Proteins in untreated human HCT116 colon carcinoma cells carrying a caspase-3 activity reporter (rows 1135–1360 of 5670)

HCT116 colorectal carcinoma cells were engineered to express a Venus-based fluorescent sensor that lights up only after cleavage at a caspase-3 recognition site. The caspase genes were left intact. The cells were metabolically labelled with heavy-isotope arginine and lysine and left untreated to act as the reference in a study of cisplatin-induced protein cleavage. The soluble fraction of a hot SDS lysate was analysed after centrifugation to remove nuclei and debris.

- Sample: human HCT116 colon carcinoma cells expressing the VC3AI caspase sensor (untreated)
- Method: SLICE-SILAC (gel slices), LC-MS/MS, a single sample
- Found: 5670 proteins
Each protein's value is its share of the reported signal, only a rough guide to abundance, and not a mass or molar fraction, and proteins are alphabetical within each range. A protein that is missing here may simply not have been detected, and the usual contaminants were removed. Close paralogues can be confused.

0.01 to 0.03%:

| gene name | name |
| --- | --- |
| ABCF1 | ATP-binding cassette sub-family F member 1 |
| ACOX1 | Peroxisomal acyl-coenzyme A oxidase 1 |
| AIMP1 | Aminoacyl tRNA synthase complex-interacting multifunctional protein 1 |
| AK4 | Adenylate kinase 4, mitochondrial |
| AP2M1 | AP-2 complex subunit mu |
| ARPC3 | Actin-related protein 2/3 complex subunit 3 |
| ATXN10 | Ataxin-10 |
| BAZ1B | Tyrosine-protein kinase BAZ1B |
| CAVIN1 | Caveolae-associated protein 1 |
| CD44 | CD44 antigen |
| CDV3 | Protein CDV3 homolog |
| CFL2 | Cofilin-2 |
| CLINT1 | Clathrin interactor 1 |
| CNPY2 | Protein canopy homolog 2 |
| COMT | Catechol O-methyltransferase |
| COPS6 | COP9 signalosome complex subunit 6 |
| COPZ1 | Coatomer subunit zeta-1 |
| COX7A2 | Cytochrome c oxidase subunit 7A2, mitochondrial |
| CYP51A1 | Lanosterol 14-alpha demethylase |
| DDX23 | Probable ATP-dependent RNA helicase DDX23 |
| DDX39A | ATP-dependent RNA helicase DDX39A |
| DDX54 | ATP-dependent RNA helicase DDX54 |
| DECR1 | 2,4-dienoyl-CoA reductase [(3E)-enoyl-CoA-producing], mitochondrial |
| DEK | Protein DEK |
| DNAAF5 | Dynein axonemal assembly factor 5 |
| DNAJB11 | DnaJ homolog subfamily B member 11 |
| DNPEP | Aspartyl aminopeptidase |
| DPM1 | Dolichol-phosphate mannosyltransferase subunit 1 |
| DTYMK | Thymidylate kinase |
| EDF1 | Endothelial differentiation-related factor 1 |
| EFHD2 | EF-hand domain-containing protein D2 |
| EIF3J | Eukaryotic translation initiation factor 3 subunit J |
| EIF3K | Eukaryotic translation initiation factor 3 subunit K |
| EIF4A2 | Eukaryotic initiation factor 4A-II |
| EML4 | Echinoderm microtubule-associated protein-like 4 |
| EPHX1 | Epoxide hydrolase 1 |
| ESYT2 | Extended synaptotagmin-2 |
| EVPL | Envoplakin |
| EWSR1 | RNA-binding protein EWS |
| EXOSC10 | Exosome complex component 10 |
| FDFT1 | Squalene synthase |
| FTSJ3 | pre-rRNA 2'-O-ribose RNA methyltransferase FTSJ3 |
| GAR1 | H/ACA ribonucleoprotein complex subunit 1 |
| GBF1 | Golgi-specific brefeldin A-resistance guanine nucleotide exchange factor 1 |
| GFM1 | Elongation factor G, mitochondrial |
| GLS | Glutaminase kidney isoform, mitochondrial |
| GNB2 | Guanine nucleotide-binding protein G(I)/G(S)/G(T) subunit beta-2 |
| GORASP2 | Golgi reassembly-stacking protein 2 |
| GPRC5A | Retinoic acid-induced protein 3 |
| GRHPR | Glyoxylate reductase/hydroxypyruvate reductase |
| GRSF1 | G-rich sequence factor 1 |
| GYS1 | Glycogen [starch] synthase, muscle |
| HLA-C | HLA class I histocompatibility antigen, C alpha chain |
| HMGA1 | High mobility group protein HMG-I/HMG-Y |
| IRF6 | Interferon regulatory factor 6 |
| KIFBP | KIF-binding protein |
| LUC7L3 | Luc7-like protein 3 |
| MAPK1 | Mitogen-activated protein kinase 1 |
| MCMBP | Mini-chromosome maintenance complex-binding protein |
| MESD | LRP chaperone MESD |
| METAP1 | Methionine aminopeptidase 1 |
| MGST1 | Microsomal glutathione S-transferase 1 |
| MISP | Mitotic interactor and substrate of PLK1 |
| MMS19 | MMS19 nucleotide excision repair protein homolog |
| MOV10 | Helicase MOV-10 |
| MTA2 | Metastasis-associated protein MTA2 |
| MTCH2 | Mitochondrial carrier homolog 2 |
| MTOR | Serine/threonine-protein kinase mTOR |
| MTX1 | Metaxin-1 |
| MYDGF | Myeloid-derived growth factor |
| MYH14 | Myosin-14 |
| NAA25 | N-alpha-acetyltransferase 25, NatB auxiliary subunit |
| NCAPD2 | Condensin complex subunit 1 |
| NCLN | BOS complex subunit NCLN |
| NLN | Neurolysin, mitochondrial |
| NLRP2 | NACHT, LRR and PYD domains-containing protein 2 |
| NMD3 | 60S ribosomal export protein NMD3 |
| NOSIP | Nitric oxide synthase-interacting protein |
| NPLOC4 | Nuclear protein localization protein 4 homolog |
| NUB1 | NEDD8 ultimate buster 1 |
| NUP50 | Nuclear pore complex protein Nup50 |
| OCIAD1 | OCIA domain-containing protein 1 |
| OTUB1 | Ubiquitin thioesterase OTUB1 |
| OXCT1 | Succinyl-CoA:3-ketoacid coenzyme A transferase 1, mitochondrial |
| PARP4 | Protein mono-ADP-ribosyltransferase PARP4 |
| PDAP1 | 28 kDa heat- and acid-stable phosphoprotein |
| PDE12 | 2',5'-phosphodiesterase 12 |
| PDLIM5 | PDZ and LIM domain protein 5 |
| PEPD | Xaa-Pro dipeptidase |
| PFDN2 | Prefoldin subunit 2 |
| PGLS | 6-phosphogluconolactonase |
| PGM3 | Phosphoacetylglucosamine mutase |
| PITRM1 | Presequence protease, mitochondrial |
| PKP3 | Plakophilin-3 |
| POLR2A | DNA-directed RNA polymerase II subunit RPB1 |
| POLR2H | DNA-directed RNA polymerases I, II, and III subunit RPABC3 |
| PPA2 | Inorganic pyrophosphatase 2, mitochondrial |
| PPIH | Peptidyl-prolyl cis-trans isomerase H |
| PPP1R12A | Protein phosphatase 1 regulatory subunit 12A |
| PPP1R9B | Neurabin-2 |
| PPP2R2A | Serine/threonine-protein phosphatase 2A 55 kDa regulatory subunit B alpha isoform |
| PRPF4 | U4/U6 small nuclear ribonucleoprotein Prp4 |
| PRPS1 | Ribose-phosphate pyrophosphokinase 1 |
| PRRC2C | Protein PRRC2C |
| PTGES2 | Prostaglandin E synthase 2 |
| PTMS | Parathymosin |
| PTPN1 | Tyrosine-protein phosphatase non-receptor type 1 |
| RABGGTA | Geranylgeranyl transferase type-2 subunit alpha |
| RBM4 | RNA-binding protein 4 |
| RFC4 | Replication factor C subunit 4 |
| RPS6KA1 | Ribosomal protein S6 kinase alpha-1 |
| RRM2 | Ribonucleoside-diphosphate reductase subunit M2 |
| RRP1B | Ribosomal RNA processing protein 1 homolog B |
| RRS1 | Ribosome biogenesis regulatory protein homolog |
| S100A13 | Protein S100-A13 |
| S100A16 | Protein S100-A16 |
| SAMM50 | Sorting and assembly machinery component 50 homolog |
| SEC13 | Protein SEC13 homolog |
| SEC23A | Protein transport protein Sec23A |
| SEC23IP | SEC23-interacting protein |
| SEC31A | Protein transport protein Sec31A |
| SEC61A1 | Protein transport protein Sec61 subunit alpha isoform 1 |
| SGTA | Small glutamine-rich tetratricopeptide repeat-containing protein alpha |
| SLC7A5 | Large neutral amino acids transporter small subunit 1 |
| SLTM | SAFB-like transcription modulator |
| SMARCA4 | SWI/SNF-related matrix-associated actin-dependent regulator of chromatin subfamily A member 4 |
| SMC2 | Structural maintenance of chromosomes protein 2 |
| SMC4 | Structural maintenance of chromosomes protein 4 |
| SMCHD1 | Structural maintenance of chromosomes flexible hinge domain-containing protein 1 |
| SNW1 | SNW domain-containing protein 1 |
| SNX5 | Sorting nexin-5 |
| SON | Protein SON |
| SRP54 | Signal recognition particle subunit SRP54 |
| SRRM1 | Serine/arginine repetitive matrix protein 1 |
| STAT3 | Signal transducer and activator of transcription 3 |
| STAU1 | Double-stranded RNA-binding protein Staufen homolog 1 |
| STOML2 | Stomatin-like protein 2, mitochondrial |
| SUCLA2 | Succinate--CoA ligase [ADP-forming] subunit beta, mitochondrial |
| SUPT6H | Transcription elongation factor SPT6 |
| SYNGR2 | Synaptogyrin-2 |
| TBCD | Tubulin-specific chaperone D |
| TIAL1 | Nucleolysin TIAR |
| TKFC | Triokinase/FMN cyclase |
| TMED9 | Transmembrane emp24 domain-containing protein 9 |
| TNPO3 | Transportin-3 |
| TOMM34 | Mitochondrial import receptor subunit TOM34 |
| TOP2A | DNA topoisomerase 2-alpha |
| TOR1AIP1 | Torsin-1A-interacting protein 1 |
| TRA2B | Transformer-2 protein homolog beta |
| TSR1 | Pre-rRNA-processing protein TSR1 homolog |
| TXNDC12 | Thioredoxin domain-containing protein 12 |
| UBE2K | Ubiquitin-conjugating enzyme E2 K |
| UHRF1 | E3 ubiquitin-protein ligase UHRF1 |
| USP15 | Ubiquitin carboxyl-terminal hydrolase 15 |
| UTP15 | U3 small nucleolar RNA-associated protein 15 homolog |
| VPS29 | Vacuolar protein sorting-associated protein 29 |
| VPS4A | Vacuolar protein sorting-associated protein 4A |
| VTA1 | Vacuolar protein sorting-associated protein VTA1 homolog |
| WDR43 | WD repeat-containing protein 43 |
| WDR75 | WD repeat-containing protein 75 |
| YES1 | Tyrosine-protein kinase Yes |
| ZC3H15 | Zinc finger CCCH domain-containing protein 15 |
| ZNF207 | BUB3-interacting and GLEBS motif-containing protein ZNF207 |

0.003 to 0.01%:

| symbol | protein |
| --- | --- |
| ADNP | Activity-dependent neuroprotector homeobox protein |
| AK3 | GTP:AMP phosphotransferase AK3, mitochondrial |
| ARFGEF2 | Brefeldin A-inhibited guanine nucleotide-exchange protein 2 |
| ARHGAP29 | Rho GTPase-activating protein 29 |
| BAG3 | BAG family molecular chaperone regulator 3 |
| CDK11B/CDK11A | Cyclin-dependent kinase 11B |
| CLPX | ATP-dependent clpX-like chaperone, mitochondrial |
| COPS5 | COP9 signalosome complex subunit 5 |
| COX5B | Cytochrome c oxidase subunit 5B, mitochondrial |
| CTR9 | RNA polymerase-associated protein CTR9 homolog |
| DDX27 | Probable ATP-dependent RNA helicase DDX27 |
| DHX29 | ATP-dependent RNA helicase DHX29 |
| DNPH1 | 5-hydroxymethyl-dUMP N-hydrolase |
| ECI1 | Enoyl-CoA delta isomerase 1, mitochondrial |
| EEF1E1 | Eukaryotic translation elongation factor 1 epsilon-1 |
| EHD2 | EH domain-containing protein 2 |
| EPB41L2 | Band 4.1-like protein 2 |
| F11R | Junctional adhesion molecule A |
| GFUS | GDP-L-fucose synthase |
| GNL1 | Guanine nucleotide-binding protein-like 1 |
| GRWD1 | Glutamate-rich WD repeat-containing protein 1 |
| GTF3C1 | General transcription factor 3C polypeptide 1 |
| HGS | Hepatocyte growth factor-regulated tyrosine kinase substrate |
| HMOX2 | Heme oxygenase 2 |
| HTATSF1 | 17S U2 SnRNP complex component HTATSF1 |
| IK | Protein Red |
| IL18 | Interleukin-18 |
| ITGA2 | Integrin alpha-2 |
| LARP1 | La-related protein 1 |
| LBR | Delta(14)-sterol reductase LBR |
| MLEC | Malectin |
| NIT2 | Omega-amidase NIT2 |
| NPM3 | Nucleoplasmin-3 |
| NUP153 | Nuclear pore complex protein Nup153 |
| OGT | UDP-N-acetylglucosamine--peptide N-acetylglucosaminyltransferase 110 kDa subunit |
| PALLD | Palladin |
| PCK2 | Phosphoenolpyruvate carboxykinase [GTP], mitochondrial |
| PFDN5 | Prefoldin subunit 5 |
| PHF5A | PHD finger-like domain-containing protein 5A |
| PLRG1 | Pleiotropic regulator 1 |
| PPME1 | Protein phosphatase methylesterase 1 |
| PSIP1 | PC4 and SFRS1-interacting protein |
| PTPN23 | Tyrosine-protein phosphatase non-receptor type 23 |
| RAB1B | Ras-related protein Rab-1B |
| RAB8A | Ras-related protein Rab-8A |
| RAP1GDS1 | Rap1 GTPase-GDP dissociation stimulator 1 |
| RBM17 | Splicing factor 45 |
| RFC5 | Replication factor C subunit 5 |
| RPRD1A | Regulation of nuclear pre-mRNA domain-containing protein 1A |
| RPS15 | Small ribosomal subunit protein uS19 |
| RRP9 | U3 small nucleolar RNA-interacting protein 2 |
| SAP18 | Histone deacetylase complex subunit SAP18 |
| SEC24C | Protein transport protein Sec24C |
| SNX6 | Sorting nexin-6 |
| SRSF11 | Serine/arginine-rich splicing factor 11 |
| SSR1 | Translocon-associated protein subunit alpha |
| STXBP2 | Syntaxin-binding protein 2 |
| SUCLG1 | Succinate--CoA ligase [ADP/GDP-forming] subunit alpha, mitochondrial |
| UBA2 | SUMO-activating enzyme subunit 2 |
| UBE3A | Ubiquitin-protein ligase E3A |
| VPS13C | Intermembrane lipid transfer protein VPS13C |
| XPO7 | Exportin-7 |
| YARS2 | Tyrosine--tRNA ligase, mitochondrial |